# ABCI7, Protein ABCI7, chloroplastic, Arabidopsis thaliana

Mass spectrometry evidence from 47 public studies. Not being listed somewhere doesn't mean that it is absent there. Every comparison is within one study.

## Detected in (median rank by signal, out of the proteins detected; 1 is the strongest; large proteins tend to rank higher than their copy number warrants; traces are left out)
* leaf | rank 1100 of 3000 (9 studies, middle half 1100 to 1600)
* seedling | rank 1400 of 4500 (16 studies, middle half 1100 to 1700)
* cell suspension culture | rank 1500 of 4800 (1 study)
* shoot | rank 1600 of 4400 (5 studies, 960 to 1900)
* rosette | rank 1500 of 3800 (3 studies, 630 to 2000)
* leaf epidermis | rank 1500 of 3700 (1 study)
* seedling (Arabidopsis thaliana with Actinacidiphila bryophytorum) | rank 1500 of 2400 (1 study)
* seedling (Arabidopsis thaliana with Actinacidiphila cocklensis) | rank 1500 of 2400 (1 study)
* whole plant | rank 2200 of 4600 (5 studies, 1200 to 4300)
* seed | rank 3000 of 7800 (1 study)
* leaf epidermis (Arabidopsis thaliana with Fusarium graminearum) | rank 2100 of 3600 (1 study)
* cultured cells | rank 2700 of 4700 (2 studies, 1700 to 3700)
* root | rank 3600 of 7100 (4 studies, 2900 to 4500)

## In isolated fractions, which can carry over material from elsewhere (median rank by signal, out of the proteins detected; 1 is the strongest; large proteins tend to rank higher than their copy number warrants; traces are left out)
* cell suspension culture, soluble fraction | rank 1600 of 6000 (1 study)

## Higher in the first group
* clpc1 mutant vs wild type [seedlings of Arabidopsis thaliana Col-0]: 2.1-fold (n=3)
* gun1-101 clpc1 double mutant (20 days) vs wild type (11 days) [seedlings of Arabidopsis thaliana Col-0]: 1.6-fold (n=3)
* 24 h white light vs 0 h (etiolated) [whole seedlings of Arabidopsis thaliana Col-0 grown 3 days in the dark]: 1.8-fold (n=3)
* 48 h white light vs 0 h (etiolated) [whole seedlings of Arabidopsis thaliana Col-0 grown 3 days in the dark]: 2.3-fold (n=3)
* 72 h white light vs 0 h (etiolated) [whole seedlings of Arabidopsis thaliana Col-0 grown 3 days in the dark]: 2.9-fold (n=3)
* 96 h white light vs 0 h (etiolated) [whole seedlings of Arabidopsis thaliana Col-0 grown 3 days in the dark]: 2.6-fold (n=3)
* light-grown vs dark-grown [Arabidopsis thaliana cell suspension cultures]: 1.5-fold (n=4)

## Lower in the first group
* simultaneous copper and iron deficiency vs control [rosette leaves of hydroponically grown Arabidopsis thaliana Col-0 plants]: 1.6-fold (n=4)
* pNHP1 line vs wild type [leaves of 28-day-old Arabidopsis thaliana plants]: 1.7-fold (n=3)
* pNHP2 line vs wild type [leaves of 28-day-old Arabidopsis thaliana plants]: 1.7-fold (n=3)
* Cvi-0 vs Col-0, imbibed seeds, monosomal fraction [seeds of Arabidopsis thaliana accession Cvi-0 vs seeds of Arabidopsis thaliana accession Col-0]: 2-fold (n=3)
* snap33-1 mutant vs wild type [12-day-old Arabidopsis thaliana seedlings]: 1.5-fold (n=3)
* lincomycin vs untreated, in gun1-102 mutant [6-day-old Arabidopsis thaliana gun1-102 mutant seedlings]: 1.9-fold (n=3)
* nitrogen starvation vs control with nitrogen [Arabidopsis thaliana Col-0 plants]: 2.6-fold (n=4)
* nitrogen starvation vs control with nitrogen, in atg5 knockout [Arabidopsis thaliana plants]: 2.1-fold (n=4)
* carbon starvation vs control with carbon, in atg7 knockout [Arabidopsis thaliana plants]: 2.5-fold (n=4)
* nitrogen starvation vs control with nitrogen, in atg7 knockout [Arabidopsis thaliana plants]: 2.8-fold (n=4)
* nitrogen starvation vs control with nitrogen, in atg8 nine-gene mutant [Arabidopsis thaliana plants]: 1.7-fold (n=4)